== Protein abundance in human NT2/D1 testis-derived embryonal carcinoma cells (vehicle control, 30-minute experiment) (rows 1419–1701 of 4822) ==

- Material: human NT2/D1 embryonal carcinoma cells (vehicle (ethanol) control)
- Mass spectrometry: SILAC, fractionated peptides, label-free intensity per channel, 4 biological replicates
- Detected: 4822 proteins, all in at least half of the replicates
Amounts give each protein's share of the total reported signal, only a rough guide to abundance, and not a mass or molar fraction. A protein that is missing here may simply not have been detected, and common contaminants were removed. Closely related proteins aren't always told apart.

1419. NPLOC4, Nuclear protein localization protein 4 homolog | 73 ppm
1420. CCDC47, PAT complex subunit CCDC47 | 73 ppm
1421. PTPN12, Tyrosine-protein phosphatase non-receptor type 12 | 73 ppm
1422. DHX38, Pre-mRNA-splicing factor ATP-dependent RNA helicase PRP16 | 73 ppm
1423. EXOSC7, Exosome complex component RRP42 | 73 ppm
1424. GNL2, Nucleolar GTP-binding protein 2 | 73 ppm
1425. CCDC117/IL5/SLC4A8, Coiled-coil domain-containing protein 117 | 72 ppm
1426. GRB2, Growth factor receptor-bound protein 2 | 72 ppm
1427. CLUH, Clustered mitochondria protein homolog | 72 ppm
1428. RBPMS2, RNA-binding protein with multiple splicing 2 | 72 ppm
1429. PFDN1, Prefoldin subunit 1 | 72 ppm
1430. AHNAK, Neuroblast differentiation-associated protein AHNAK | 72 ppm
1431. CYP51A1, Lanosterol 14-alpha demethylase | 72 ppm
1432. YTHDF2, YTH domain-containing family protein 2 | 72 ppm
1433. OSBP, Oxysterol-binding protein 1 | 72 ppm
1434. SREK1, Splicing regulatory glutamine/lysine-rich protein 1 | 72 ppm
1435. PHPT1, 14 kDa phosphohistidine phosphatase | 71 ppm
1436. RAB21, Ras-related protein Rab-21 | 71 ppm
1437. EEF1A2, Elongation factor 1-alpha 2 | 71 ppm
1438. HPRT1, Hypoxanthine-guanine phosphoribosyltransferase | 71 ppm
1439. PRCP, Lysosomal Pro-X carboxypeptidase | 71 ppm
1440. RPA3, Replication protein A 14 kDa subunit | 71 ppm
1441. LCMT1, Leucine carboxyl methyltransferase 1 | 71 ppm
1442. MSI1, RNA-binding protein Musashi homolog 1 | 71 ppm
1443. SCFD1, Sec1 family domain-containing protein 1 | 71 ppm
1444. POLR2C, DNA-directed RNA polymerase II subunit RPB3 | 71 ppm
1445. SART1, U4/U6.U5 tri-snRNP-associated protein 1 | 71 ppm
1446. GSTM1, Glutathione S-transferase Mu 1 | 71 ppm
1447. GPX1, Glutathione peroxidase 1 | 71 ppm
1448. LPGAT1, Acyl-CoA:lysophosphatidylglycerol acyltransferase 1 | 71 ppm
1449. HCCS, Holocytochrome c-type synthase | 71 ppm
1450. PPP4R3A, Serine/threonine-protein phosphatase 4 regulatory subunit 3A | 71 ppm
1451. HTR2C/AVIL, 5-hydroxytryptamine receptor 2C | 70 ppm
1452. GOLGB1, Golgin subfamily B member 1 | 70 ppm
1453. NUDT4, Diphosphoinositol polyphosphate phosphohydrolase 2 | 70 ppm
1454. EIF3H, Eukaryotic translation initiation factor 3 subunit H | 70 ppm
1455. P4HA1, Prolyl 4-hydroxylase subunit alpha-1 | 70 ppm
1456. NT5DC2, 5'-nucleotidase domain-containing protein 2 | 70 ppm
1457. NDUFA13, NADH dehydrogenase [ubiquinone] 1 alpha subcomplex subunit 13 | 70 ppm
1458. MTA3, Metastasis-associated protein MTA3 | 70 ppm
1459. FAF1, FAS-associated factor 1 | 70 ppm
1460. MT-CO2, Cytochrome c oxidase subunit 2 | 70 ppm
1461. SQSTM1, Sequestosome-1 | 70 ppm
1462. GATAD2A, Transcriptional repressor p66-alpha | 69 ppm
1463. NIFK, MKI67 FHA domain-interacting nucleolar phosphoprotein | 69 ppm
1464. ARF5, ADP-ribosylation factor 5 | 69 ppm
1465. CIP2A, Protein CIP2A | 69 ppm
1466. LINC01387/CEACAM8, Putative uncharacterized protein encoded by LINC01387 | 69 ppm
1467. SERPINB6, Serpin B6 | 69 ppm
1468. ZC3H11A, Zinc finger CCCH domain-containing protein 11A | 69 ppm
1469. STK26, Serine/threonine-protein kinase 26 | 69 ppm
1470. GRSF1, G-rich sequence factor 1 | 69 ppm
1471. UTP20, Small subunit processome component 20 homolog | 69 ppm
1472. SAMHD1, Deoxynucleoside triphosphate triphosphohydrolase SAMHD1 | 68 ppm
1473. ZW10, Centromere/kinetochore protein zw10 homolog | 68 ppm
1474. RNF114, E3 ubiquitin-protein ligase RNF114 | 68 ppm
1475. TAF9, Transcription initiation factor TFIID subunit 9 | 68 ppm
1476. VASP, Vasodilator-stimulated phosphoprotein | 68 ppm
1477. CLSPN, Claspin | 68 ppm
1478. BLMH, Bleomycin hydrolase | 68 ppm
1479. MSMO1, Methylsterol monooxygenase 1 | 68 ppm
1480. PMPCA, Mitochondrial-processing peptidase subunit alpha | 68 ppm
1481. TACC3, Transforming acidic coiled-coil-containing protein 3 | 68 ppm
1482. POLD2, DNA polymerase delta subunit 2 | 68 ppm
1483. SLC18A2, Synaptic vesicular amine transporter | 68 ppm
1484. SON, Protein SON | 68 ppm
1485. GDAP1L1/DIAPH3, Ganglioside-induced differentiation-associated protein 1-like 1 | 67 ppm
1486. TLE1/TLE4, Transducin-like enhancer protein 1 | 67 ppm
1487. RCC1, Regulator of chromosome condensation | 67 ppm
1488. DKC1, H/ACA ribonucleoprotein complex subunit DKC1 | 67 ppm
1489. PRKAR2A, cAMP-dependent protein kinase type II-alpha regulatory subunit | 67 ppm
1490. PHF5A, PHD finger-like domain-containing protein 5A | 67 ppm
1491. ZC3H18, Zinc finger CCCH domain-containing protein 18 | 67 ppm
1492. ANXA11, Annexin A11 | 67 ppm
1493. PPP5C, Serine/threonine-protein phosphatase 5 | 67 ppm
1494. CSNK2A2, Casein kinase II subunit alpha' | 66 ppm
1495. ARL8A, ADP-ribosylation factor-like protein 8A | 66 ppm
1496. RAB10, Ras-related protein Rab-10 | 66 ppm
1497. RPS6KA1, Ribosomal protein S6 kinase alpha-1 | 66 ppm
1498. ARL1, ADP-ribosylation factor-like protein 1 | 66 ppm
1499. TRMT1, tRNA (guanine(26)-N(2))-dimethyltransferase | 66 ppm
1500. EMC1, ER membrane protein complex subunit 1 | 66 ppm
1501. COPS2, COP9 signalosome complex subunit 2 | 66 ppm
1502. CRTAP, Cartilage-associated protein | 66 ppm
1503. DLG1, Disks large homolog 1 | 66 ppm
1504. CHLSN, Protein cholesin | 66 ppm
1505. RAD51AP1, RAD51-associated protein 1 | 66 ppm
1506. CRK, Adapter molecule crk | 66 ppm
1507. CIAO1, Probable cytosolic iron-sulfur protein assembly protein CIAO1 | 66 ppm
1508. RAD50, DNA repair protein RAD50 | 66 ppm
1509. NPTN, Neuroplastin | 66 ppm
1510. MAP7D3, MAP7 domain-containing protein 3 | 65 ppm
1511. PPIL3, Peptidyl-prolyl cis-trans isomerase-like 3 | 65 ppm
1512. NDUFB10, NADH dehydrogenase [ubiquinone] 1 beta subcomplex subunit 10 | 65 ppm
1513. UNC45A, Protein unc-45 homolog A | 65 ppm
1514. RECQL, ATP-dependent DNA helicase Q1 | 65 ppm
1515. QKI, KH domain-containing RNA-binding protein QKI | 65 ppm
1516. CTBP1, C-terminal-binding protein 1 | 65 ppm
1517. DPF2, Zinc finger protein ubi-d4 | 65 ppm
1518. ACSL4, Long-chain-fatty-acid--CoA ligase 4 | 65 ppm
1519. SLC25A37, Mitoferrin-1 | 65 ppm
1520. ITGA6, Integrin alpha-6 | 65 ppm
1521. SURF4, Surfeit locus protein 4 | 65 ppm
1522. KNOP1, Lysine-rich nucleolar protein 1 | 65 ppm
1523. BMF, Bcl-2-modifying factor | 65 ppm
1524. DUSP23, Dual specificity protein phosphatase 23 | 65 ppm
1525. SEMA6A, Semaphorin-6A | 65 ppm
1526. ANXA3, Annexin A3 | 65 ppm
1527. PCM1, Pericentriolar material 1 protein | 64 ppm
1528. CNOT9, CCR4-NOT transcription complex subunit 9 | 64 ppm
1529. BST2, Bone marrow stromal antigen 2 | 64 ppm
1530. MIX23, Protein MIX23 | 64 ppm
1531. UBQLN4, Ubiquilin-4 | 64 ppm
1532. VRK1, Serine/threonine-protein kinase VRK1 | 64 ppm
1533. NCLN, BOS complex subunit NCLN | 64 ppm
1534. DTYMK, Thymidylate kinase | 64 ppm
1535. ABCD3, ATP-binding cassette sub-family D member 3 | 64 ppm
1536. LSM12, Protein LSM12 | 64 ppm
1537. INTS3, Integrator complex subunit 3 | 64 ppm
1538. VTA1, Vacuolar protein sorting-associated protein VTA1 homolog | 64 ppm
1539. DBNL, Drebrin-like protein | 64 ppm
1540. SYAP1, Synapse-associated protein 1 | 64 ppm
1541. LSM3, U6 snRNA-associated Sm-like protein LSm3 | 64 ppm
1542. TIMM8A, Mitochondrial import inner membrane translocase subunit Tim8 A | 64 ppm
1543. DOHH, Deoxyhypusine hydroxylase | 64 ppm
1544. THUMPD3, tRNA (guanine(6)-N(2))-methyltransferase THUMP3 | 63 ppm
1545. GPC4, Glypican-4 | 63 ppm
1546. TOR1AIP1, Torsin-1A-interacting protein 1 | 63 ppm
1547. HDGFL2, Hepatoma-derived growth factor-related protein 2 | 63 ppm
1548. FKBP15, FK506-binding protein 15 | 63 ppm
1549. BTNL8, Butyrophilin-like protein 8 | 63 ppm
1550. AP1M1, AP-1 complex subunit mu-1 | 63 ppm
1551. GPS1, COP9 signalosome complex subunit 1 | 63 ppm
1552. GABPA, GA-binding protein alpha chain | 62 ppm
1553. YAP1, Transcriptional coactivator YAP1 | 62 ppm
1554. AFG3L2, Mitochondrial inner membrane m-AAA protease component AFG3L2 | 62 ppm
1555. SRPRB, Signal recognition particle receptor subunit beta | 62 ppm
1556. SRSF10, Serine/arginine-rich splicing factor 10 | 62 ppm
1557. TMEM33, Transmembrane protein 33 | 62 ppm
1558. TRIM2, Tripartite motif-containing protein 2 | 62 ppm
1559. UBE2S, Ubiquitin-conjugating enzyme E2 S | 62 ppm
1560. PIR, Pirin | 62 ppm
1561. NOL6, Nucleolar protein 6 | 62 ppm
1562. CPSF1, Cleavage and polyadenylation specificity factor subunit 1 | 62 ppm
1563. PRRC2A, Protein PRRC2A | 62 ppm
1564. LSM6, U6 snRNA-associated Sm-like protein LSm6 | 62 ppm
1565. ZC3H4, Zinc finger CCCH domain-containing protein 4 | 62 ppm
1566. APMAP, Adipocyte plasma membrane-associated protein | 62 ppm
1567. NUP214, Nuclear pore complex protein Nup214 | 62 ppm
1568. NMD3, 60S ribosomal export protein NMD3 | 62 ppm
1569. TTC1, Tetratricopeptide repeat protein 1 | 62 ppm
1570. SNRPB2, U2 small nuclear ribonucleoprotein B'' | 61 ppm
1571. RHEB, GTP-binding protein Rheb | 61 ppm
1572. SMAP, Small acidic protein | 61 ppm
1573. GLYR1, Cytokine-like nuclear factor N-PAC | 61 ppm
1574. DPYSL5, Dihydropyrimidinase-related protein 5 | 61 ppm
1575. INTS13, Integrator complex subunit 13 | 61 ppm
1576. NCR2, Natural cytotoxicity triggering receptor 2 | 61 ppm
1577. POLDIP2, Polymerase delta-interacting protein 2 | 61 ppm
1578. NUDT11/NUDT10, Diphosphoinositol polyphosphate phosphohydrolase 3-beta | 61 ppm
1579. SNAP23, Synaptosomal-associated protein 23 | 61 ppm
1580. PLRG1, Pleiotropic regulator 1 | 60 ppm
1581. NIF3L1, NIF3-like protein 1 | 60 ppm
1582. MAD2L1, Mitotic spindle assembly checkpoint protein MAD2A | 60 ppm
1583. MGST3, Glutathione S-transferase 3, mitochondrial | 60 ppm
1584. IPO8, Importin-8 | 60 ppm
1585. PGRMC2, Membrane-associated progesterone receptor component 2 | 60 ppm
1586. CHD7, Chromodomain-helicase-DNA-binding protein 7 | 60 ppm
1587. PDLIM1, PDZ and LIM domain protein 1 | 60 ppm
1588. WNK1, Serine/threonine-protein kinase WNK1 | 60 ppm
1589. NAT10, RNA cytidine acetyltransferase | 60 ppm
1590. COPS8, COP9 signalosome complex subunit 8 | 60 ppm
1591. PPME1, Protein phosphatase methylesterase 1 | 60 ppm
1592. ASH2L, Set1/Ash2 histone methyltransferase complex subunit ASH2 | 60 ppm
1593. ARL3, ADP-ribosylation factor-like protein 3 | 60 ppm
1594. TIMM50, Mitochondrial import inner membrane translocase subunit TIM50 | 60 ppm
1595. TSNAX, Translin-associated protein X | 59 ppm
1596. JUP, Junction plakoglobin | 59 ppm
1597. MID1, E3 ubiquitin-protein ligase Midline-1 | 59 ppm
1598. PEG10, Retrotransposon-derived protein PEG10 | 59 ppm
1599. PGP, Glycerol-3-phosphate phosphatase | 59 ppm
1600. PTRHD1, Putative peptidyl-tRNA hydrolase PTRHD1 | 59 ppm
1601. AGFG1, Arf-GAP domain and FG repeat-containing protein 1 | 59 ppm
1602. STT3B, Dolichyl-diphosphooligosaccharide--protein glycosyltransferase subunit STT3B | 59 ppm
1603. RANBP3, Ran-binding protein 3 | 59 ppm
1604. MTA2, Metastasis-associated protein MTA2 | 59 ppm
1605. CAMTA1, Calmodulin-binding transcription activator 1 | 59 ppm
1606. FAM98A, Protein FAM98A | 59 ppm
1607. EPS15L1, Epidermal growth factor receptor substrate 15-like 1 | 59 ppm
1608. NUP35, Nucleoporin NUP35 | 59 ppm
1609. TLN2, Talin-2 | 59 ppm
1610. POLDIP3, Polymerase delta-interacting protein 3 | 59 ppm
1611. BCAS2, Pre-mRNA-splicing factor SPF27 | 59 ppm
1612. CYB5A, Cytochrome b5 | 59 ppm
1613. NCSTN, Nicastrin | 59 ppm
1614. ITSN1, Intersectin-1 | 59 ppm
1615. SELENBP1, Methanethiol oxidase | 59 ppm
1616. SFXN1, Sideroflexin-1 | 58 ppm
1617. GRIPAP1, GRIP1-associated protein 1 | 58 ppm
1618. RRS1, Ribosome biogenesis regulatory protein homolog | 58 ppm
1619. PTBP2, Polypyrimidine tract-binding protein 2 | 58 ppm
1620. PDCD6, Programmed cell death protein 6 | 58 ppm
1621. STAT3, Signal transducer and activator of transcription 3 | 58 ppm
1622. PUS1, Pseudouridylate synthase 1 homolog | 58 ppm
1623. RIC8A, Chaperone Ric-8A | 58 ppm
1624. PIP4K2C, Phosphatidylinositol 5-phosphate 4-kinase type-2 gamma | 58 ppm
1625. PTK7, Inactive tyrosine-protein kinase 7 | 58 ppm
1626. NCBP2, Nuclear cap-binding protein subunit 2 | 58 ppm
1627. TUBB4A, Tubulin beta-4A chain | 57 ppm
1628. S100A10, Protein S100-A10 | 57 ppm
1629. CENPF, Centromere protein F | 57 ppm
1630. GSS, Glutathione synthetase | 57 ppm
1631. LMNA, Prelamin-A/C | 57 ppm
1632. COLGALT1, Procollagen galactosyltransferase 1 | 57 ppm
1633. COPS3, COP9 signalosome complex subunit 3 | 57 ppm
1634. EEA1, Early endosome antigen 1 | 57 ppm
1635. PIN4, Peptidyl-prolyl cis-trans isomerase NIMA-interacting 4 | 57 ppm
1636. RAP1GAP, Rap1 GTPase-activating protein 1 | 57 ppm
1637. NOL9, Polynucleotide 5'-hydroxyl-kinase NOL9 | 57 ppm
1638. PHF6, PHD finger protein 6 | 57 ppm
1639. LAX1/LIME1/AZI2/…, Lymphocyte transmembrane adapter 1 | 57 ppm
1640. AGL, Glycogen debranching enzyme | 57 ppm
1641. VAPA, Vesicle-associated membrane protein-associated protein A | 57 ppm
1642. BRSK1/SMIM8/NBPF10/…, Serine/threonine-protein kinase BRSK1 | 56 ppm
1643. TOMM22, Mitochondrial import receptor subunit TOM22 homolog | 56 ppm
1644. ZNF681, Zinc finger protein 681 | 56 ppm
1645. UACA, Uveal autoantigen with coiled-coil domains and ankyrin repeats | 56 ppm
1646. ARPC5L, Actin-related protein 2/3 complex subunit 5-like protein | 56 ppm
1647. CYB5R2, NADH-cytochrome b5 reductase 2 | 56 ppm
1648. SPC24, Kinetochore protein Spc24 | 56 ppm
1649. AAMP, Angio-associated migratory cell protein | 56 ppm
1650. TBL1XR1, F-box-like/WD repeat-containing protein TBL1XR1 | 56 ppm
1651. MAPK1, Mitogen-activated protein kinase 1 | 56 ppm
1652. NSUN5, 28S rRNA (cytosine-C(5))-methyltransferase | 56 ppm
1653. YME1L1, ATP-dependent zinc metalloprotease YME1L1 | 56 ppm
1654. RPRD2, Regulation of nuclear pre-mRNA domain-containing protein 2 | 56 ppm
1655. RTCA, RNA 3'-terminal phosphate cyclase | 56 ppm
1656. GTF2F1, General transcription factor IIF subunit 1 | 56 ppm
1657. KIF15, Kinesin-like protein KIF15 | 56 ppm
1658. EXOSC10, Exosome complex component 10 | 56 ppm
1659. MAN2B1, Lysosomal alpha-mannosidase | 55 ppm
1660. PDS5B, Sister chromatid cohesion protein PDS5 homolog B | 55 ppm
1661. DNAJB11, DnaJ homolog subfamily B member 11 | 55 ppm
1662. LAS1L, Ribosomal biogenesis protein LAS1L | 55 ppm
1663. ANXA1, Annexin A1 | 55 ppm
1664. HSBP1, Heat shock factor-binding protein 1 | 55 ppm
1665. KIF20A, Kinesin-like protein KIF20A | 55 ppm
1666. PPIL4, Peptidyl-prolyl cis-trans isomerase-like 4 | 55 ppm
1667. BMP8B, Bone morphogenetic protein 8B | 55 ppm
1668. PRPS2, Ribose-phosphate pyrophosphokinase 2 | 55 ppm
1669. ABCF2, ATP-binding cassette sub-family F member 2 | 55 ppm
1670. VSNL1, Visinin-like protein 1 | 55 ppm
1671. RAB5C, Ras-related protein Rab-5C | 55 ppm
1672. ILKAP, Integrin-linked kinase-associated serine/threonine phosphatase 2C | 55 ppm
1673. SNRPF, Small nuclear ribonucleoprotein F | 55 ppm
1674. RRN3, RNA polymerase I-specific transcription initiation factor RRN3 | 55 ppm
1675. GTF3C2, General transcription factor 3C polypeptide 2 | 54 ppm
1676. UBE3A, Ubiquitin-protein ligase E3A | 54 ppm
1677. CCAR1, Cell division cycle and apoptosis regulator protein 1 | 54 ppm
1678. BUD31, Protein BUD31 homolog | 54 ppm
1679. FLAD1, FAD synthase | 54 ppm
1680. ATF7IP, Activating transcription factor 7-interacting protein 1 | 54 ppm
1681. SLC13A2, Solute carrier family 13 member 2 | 54 ppm
1682. GNS, N-acetylglucosamine-6-sulfatase | 54 ppm
1683. RPAP3, RNA polymerase II-associated protein 3 | 54 ppm
1684. DDX24, ATP-dependent RNA helicase DDX24 | 53 ppm
1685. SRP54, Signal recognition particle subunit SRP54 | 53 ppm
1686. LRRFIP1, Leucine-rich repeat flightless-interacting protein 1 | 53 ppm
1687. NUP88, Nuclear pore complex protein Nup88 | 53 ppm
1688. MMS19, MMS19 nucleotide excision repair protein homolog | 53 ppm
1689. DLG3, Disks large homolog 3 | 53 ppm
1690. SEC24C, Protein transport protein Sec24C | 53 ppm
1691. GAK, Cyclin-G-associated kinase | 53 ppm
1692. FKBP10, Peptidyl-prolyl cis-trans isomerase FKBP10 | 53 ppm
1693. BIN1, Myc box-dependent-interacting protein 1 | 53 ppm
1694. SF3A2, Splicing factor 3A subunit 2 | 53 ppm
1695. MOB1A/MOB1B, MOB kinase activator 1A | 53 ppm
1696. MLF2, Myeloid leukemia factor 2 | 53 ppm
1697. EBNA1BP2, Probable rRNA-processing protein EBP2 | 52 ppm
1698. TOGARAM1, TOG array regulator of axonemal microtubules protein 1 | 52 ppm
1699. PRIM2, DNA primase large subunit | 52 ppm
1700. SEH1L, Nucleoporin SEH1 | 52 ppm
1701. ROCK2, Rho-associated protein kinase 2 | 52 ppm